**Macaca fascicularis ACO1 (Aconitase 1) [A0A2K5TV74]**

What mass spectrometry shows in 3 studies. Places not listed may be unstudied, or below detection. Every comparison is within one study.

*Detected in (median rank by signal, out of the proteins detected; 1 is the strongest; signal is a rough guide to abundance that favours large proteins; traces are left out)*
* spinal cord — no. 970 of 5200 (1 study)
* cerebral cortex — no. 1000 of 5300 (1 study)
* sperm — no. 740 of 1500 (1 study)

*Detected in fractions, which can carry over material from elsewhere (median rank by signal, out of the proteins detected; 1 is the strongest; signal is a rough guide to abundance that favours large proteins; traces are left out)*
* cerebral cortex, synaptosomes — no. 1500 of 7900 (1 study)